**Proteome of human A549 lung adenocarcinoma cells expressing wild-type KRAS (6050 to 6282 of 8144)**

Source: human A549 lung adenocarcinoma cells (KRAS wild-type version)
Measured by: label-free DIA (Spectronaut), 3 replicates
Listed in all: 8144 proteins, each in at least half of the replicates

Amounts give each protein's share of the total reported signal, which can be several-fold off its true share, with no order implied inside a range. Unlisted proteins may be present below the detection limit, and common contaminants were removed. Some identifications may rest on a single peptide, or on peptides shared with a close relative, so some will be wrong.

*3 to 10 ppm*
ABCB1 (ATP-dependent translocase ABCB1); ABHD6 (Monoacylglycerol lipase ABHD6); ABRACL (Costars family protein ABRACL); ACP6 (Lysophosphatidic acid phosphatase type 6); AGAP1 (Arf-GAP with GTPase, ANK repeat and PH domain-containing protein 1); AGFG2 (Arf-GAP domain and FG repeat-containing protein 2); ALAS1 (5-aminolevulinate synthase, non-specific, mitochondrial); ALKBH8 (tRNA (carboxymethyluridine(34)-5-O)-methyltransferase ALKBH8); ANKRD2 (Ankyrin repeat domain-containing protein 2); ANKRD40 (Ankyrin repeat domain-containing protein 40); APAF1 (Apoptotic protease-activating factor 1); APC (Adenomatous polyposis coli protein); ARHGEF16 (Rho guanine nucleotide exchange factor 16); ARL6IP6 (ADP-ribosylation factor-like protein 6-interacting protein 6); ARMC5 (Armadillo repeat-containing protein 5); ARMC7 (Armadillo repeat-containing protein 7).
ASB1 (Ankyrin repeat and SOCS box protein 1); ASB3 (Ankyrin repeat and SOCS box protein 3); ASB6 (Ankyrin repeat and SOCS box protein 6); ASF1B (Histone chaperone ASF1B); ASRGL1 (Isoaspartyl peptidase/L-asparaginase); ATF1 (Cyclic AMP-dependent transcription factor ATF-1); AUH (Methylglutaconyl-CoA hydratase, mitochondrial); B4GALNT1 (Beta-1,4 N-acetylgalactosaminyltransferase 1); BAP1 (Ubiquitin carboxyl-terminal hydrolase BAP1); BCKDK (Branched-chain alpha-ketoacid dehydrogenase kinase); BDH1 (D-beta-hydroxybutyrate dehydrogenase, mitochondrial); BRMS1 (Breast cancer metastasis-suppressor 1); BUD13 (BUD13 homolog); C12orf4; C15orf40 (UPF0235 protein C15orf40); CARMIL2 (Capping protein, Arp2/3 and myosin-I linker protein 2).
CASP4 (Caspase-4); CBX4 (E3 SUMO-protein ligase CBX4); CCDC90B (Coiled-coil domain-containing protein 90B, mitochondrial); CCDC91 (Coiled-coil domain-containing protein 91); CCNC (Cyclin-C); CCNYL1 (Cyclin-Y-like protein 1); CDC25C (M-phase inducer phosphatase 3); CDC42EP1 (Cdc42 effector protein 1); CDK2AP1 (Cyclin-dependent kinase 2-associated protein 1); CENPH (Centromere protein H); CFAP298 (Cilia- and flagella-associated protein 298); CHAC2 (Glutathione-specific gamma-glutamylcyclotransferase 2); CHCHD4 (Mitochondrial intermembrane space import and assembly protein 40); CLASRP (CLK4-associating serine/arginine rich protein); CLN3 (Battenin); CMTM6 (CKLF-like MARVEL transmembrane domain-containing protein 6).
CNOT4 (CCR4-NOT transcription complex subunit 4); CPLX2 (Complexin-2); CREB1 (Cyclic AMP-responsive element-binding protein 1); CREG1 (Protein CREG1); CSGALNACT2 (Chondroitin sulfate N-acetylgalactosaminyltransferase 2); CWC15 (Spliceosome-associated protein CWC15 homolog); DCAF5 (DDB1- and CUL4-associated factor 5); DCDC2 (Doublecortin domain-containing protein 2); DENND11 (DENN domain-containing protein 11); DMAC2 (Distal membrane-arm assembly complex protein 2); DNA2 (DNA replication ATP-dependent helicase/nuclease DNA2); DNAJC30 (DnaJ homolog subfamily C member 30, mitochondrial); DNLZ (DNL-type zinc finger protein); DROSHA (Ribonuclease 3); EFR3A (Protein EFR3 homolog A); EMP3 (Epithelial membrane protein 3).
ESCO2 (N-acetyltransferase ESCO2); ETS1 (Protein C-ets-1); FAM20B (Glycosaminoglycan xylosylkinase); FAM210A (Protein FAM210A); FBXW9 (F-box/WD repeat-containing protein 9); FER (Tyrosine-protein kinase Fer); FEZ2 (Fasciculation and elongation protein zeta-2); FGFR2 (Fibroblast growth factor receptor 2); FIG4 (Polyphosphoinositide phosphatase); FXYD2 (Sodium/potassium-transporting ATPase subunit gamma); GBP1 (Guanylate-binding protein 1); GCNT3 (Beta-1,3-galactosyl-O-glycosyl-glycoprotein beta-1,6-N-acetylglucosaminyltransferase 3); GLIPR2 (Golgi-associated plant pathogenesis-related protein 1); GPALPP1 (GPALPP motifs-containing protein 1); GPAM (Glycerol-3-phosphate acyltransferase 1, mitochondrial); GPATCH2 (G patch domain-containing protein 2).
GPRIN2 (G protein-regulated inducer of neurite outgrowth 2); GPRIN3 (G protein-regulated inducer of neurite outgrowth 3); GSE1 (Genetic suppressor element 1); GTF2A2 (Transcription initiation factor IIA subunit 2); H2AC20 (Histone H2A type 2-C); HABP4 (Intracellular hyaluronan-binding protein 4); HAUS3 (HAUS augmin-like complex subunit 3); HDAC4 (Histone deacetylase 4); HELB (DNA helicase B); HID1 (Protein HID1); HLA-H (Putative HLA class I histocompatibility antigen, alpha chain H); HSBP1 (Heat shock factor-binding protein 1); HSPB8 (Heat shock protein beta-8); IFRD1 (Interferon-related developmental regulator 1); IFT172 (Intraflagellar transport protein 172 homolog); IL10RB (Interleukin-10 receptor subunit beta).
INO80C (INO80 complex subunit C); INPP5A (Inositol polyphosphate-5-phosphatase A); INTS12 (Integrator complex subunit 12); ISG20L2 (Interferon-stimulated 20 kDa exonuclease-like 2); ISY1 (Pre-mRNA-splicing factor ISY1 homolog); ITGB1BP1 (Integrin beta-1-binding protein 1); ITM2C (Integral membrane protein 2C); ITPKC (Inositol-trisphosphate 3-kinase C); JADE3 (Protein Jade-3); KBTBD11 (Kelch repeat and BTB domain-containing protein 11); KHK (Ketohexokinase); KIF5A (Kinesin heavy chain isoform 5A); KLHL12 (Kelch-like protein 12); KLHL36 (Kelch-like protein 36); KYAT1 (Kynurenine--oxoglutarate transaminase 1); LATS1 (Serine/threonine-protein kinase LATS1).
LCORL (Ligand-dependent nuclear receptor corepressor-like protein); LENG9 (Leukocyte receptor cluster member 9); LIX1L (LIX1-like protein); MBD4 (Methyl-CpG-binding domain protein 4); MEAF6 (Chromatin modification-related protein MEAF6); MED10 (Mediator of RNA polymerase II transcription subunit 10); MELK (Maternal embryonic leucine zipper kinase); METTL21A (Protein N-lysine methyltransferase METTL21A); MGRN1 (E3 ubiquitin-protein ligase MGRN1); MIDEAS (Mitotic deacetylase-associated SANT domain protein); MIX23 (Protein MIX23); MKNK1 (MAP kinase-interacting serine/threonine-protein kinase 1); MLST8 (Target of rapamycin complex subunit LST8); MPHOSPH8 (M-phase phosphoprotein 8); MRS2 (Magnesium transporter MRS2 homolog, mitochondrial); MSRA (Mitochondrial peptide methionine sulfoxide reductase).
NAV1 (Neuron navigator 1); NCAPH2 (Condensin-2 complex subunit H2); NGRN (Neugrin); NHLRC3 (NHL repeat-containing protein 3); NIPBL (Nipped-B-like protein); NOL8 (Nucleolar protein 8); NPTX1 (Neuronal pentraxin-1); OSCP1 (Protein OSCP1); PAQR9 (Membrane progestin receptor epsilon); PDE2A (cGMP-dependent 3',5'-cyclic phosphodiesterase); PDE6D (Retinal rod rhodopsin-sensitive cGMP 3',5'-cyclic phosphodiesterase subunit delta); PHC3 (Polyhomeotic-like protein 3); PHF8 (Histone lysine demethylase PHF8); PIGL (N-acetylglucosaminyl-phosphatidylinositol de-N-acetylase); PISD (Phosphatidylserine decarboxylase proenzyme, mitochondrial); PKD1 (Polycystin-1).
PLEKHA7 (Pleckstrin homology domain-containing family A member 7); PLSCR4 (Phospholipid scramblase 4); PML (Protein PML); POMGNT2 (Protein O-linked-mannose beta-1,4-N-acetylglucosaminyltransferase 2); POMT1 (Protein O-mannosyl-transferase 1); PPM1H (Protein phosphatase 1H); PPP2R2D (Serine/threonine-protein phosphatase 2A 55 kDa regulatory subunit B delta isoform); PRADC1 (Protease-associated domain-containing protein 1); PRKAR1B (cAMP-dependent protein kinase type I-beta regulatory subunit); PROS1 (Vitamin K-dependent protein S); PTEN (Phosphatidylinositol 3,4,5-trisphosphate 3-phosphatase and dual-specificity protein phosphatase PTEN); PTOV1 (Prostate tumor-overexpressed gene 1 protein); RAB36 (Ras-related protein Rab-36); RAB3IP (Rab-3A-interacting protein); RABL3 (Rab-like protein 3); RAPH1 (Ras-associated and pleckstrin homology domains-containing protein 1).
RBCK1 (RanBP-type and C3HC4-type zinc finger-containing protein 1); RBM23 (Probable RNA-binding protein 23); RBM45 (RNA-binding protein 45); RC3H1 (Roquin-1); RFX1 (MHC class II regulatory factor RFX1); RNF10 (E3 ubiquitin-protein ligase RNF10); RNF115 (E3 ubiquitin-protein ligase RNF115); RNF139 (E3 ubiquitin-protein ligase RNF139); RNF141 (RING finger protein 141); RNF41 (E3 ubiquitin-protein ligase NRDP1); ROGDI (Protein rogdi homolog); RSBN1L (Lysine-specific demethylase RSBN1L); RTTN (Rotatin); RUFY3 (Protein RUFY3); SAP18 (Histone deacetylase complex subunit SAP18); SBF2 (Myotubularin-related protein 13).
SDR39U1 (Epimerase family protein SDR39U1); SESTD1 (SEC14 domain and spectrin repeat-containing protein 1); SETX (Probable helicase senataxin); SFXN5 (Sideroflexin-5); SH3BGRL3 (SH3 domain-binding glutamic acid-rich-like protein 3); SHANK2 (SH3 and multiple ankyrin repeat domains protein 2); SIRT7 (NAD-dependent protein deacetylase sirtuin-7); SLC19A1 (Reduced folate transporter); SLC19A2 (Thiamine transporter 1); SLC25A32 (Solute carrier family 25 member 32); SLC35C2 (Solute carrier family 35 member C2); SLC39A1 (Zinc transporter ZIP1); SLC47A1 (Multidrug and toxin extrusion protein 1); SLC5A3 (Sodium/myo-inositol cotransporter); SLU7 (Pre-mRNA-splicing factor SLU7); SMAD5 (Mothers against decapentaplegic homolog 5).
SMC6 (Structural maintenance of chromosomes protein 6); SNAP47 (Synaptosomal-associated protein 47); SPACDR (Sperm acrosome developmental regulator); SPOUT1 (28S rRNA (uridine-N(3))-methyltransferase); SPP1 (Osteopontin); STYX (Serine/threonine/tyrosine-interacting protein); SULT1A3 (Sulfotransferase 1A3); SUMF1 (Formylglycine-generating enzyme); SYDE1 (Rho GTPase-activating protein SYDE1); SYNJ1 (Synaptojanin-1); TAPBPL (Tapasin-related protein); TBC1D7 (TBC1 domain family member 7); TCF12 (Transcription factor 12); TCTN1 (Tectonic-1); TGFB2 (Transforming growth factor beta-2 proprotein); TIMM8B (Mitochondrial import inner membrane translocase subunit Tim8 B).
TIMM9 (Mitochondrial import inner membrane translocase subunit Tim9); TKTL2 (Transketolase-like protein 2); TLK2 (Serine/threonine-protein kinase tousled-like 2); TMC7 (Transmembrane channel-like protein 7); TMEM129 (E3 ubiquitin-protein ligase TM129); TMEM167B (Protein kish-B); TMEM35B (Transmembrane protein 35B); TP53I11 (Tumor protein p53-inducible protein 11); TPST2 (Protein-tyrosine sulfotransferase 2); TSKU (Tsukushi); UBA52 (Ubiquitin-ribosomal protein eL40 fusion protein); UBE2L3 (Ubiquitin-conjugating enzyme E2 L3); UBE3B (Ubiquitin-protein ligase E3B); UNC119 (Protein unc-119 homolog A); USP33 (Ubiquitin carboxyl-terminal hydrolase 33); USP46 (Ubiquitin carboxyl-terminal hydrolase 46).
WDR83 (WD repeat domain-containing protein 83); WNK4 (Serine/threonine-protein kinase WNK4); WRAP73 (WD repeat-containing protein WRAP73); WWTR1 (WW domain-containing transcription regulator protein 1); ZDHHC20 (Palmitoyltransferase ZDHHC20); ZFYVE9 (Zinc finger FYVE domain-containing protein 9); ZNF346 (Zinc finger protein 346); ZNF526 (Zinc finger protein 526); ZNHIT3 (Zinc finger HIT domain-containing protein 3).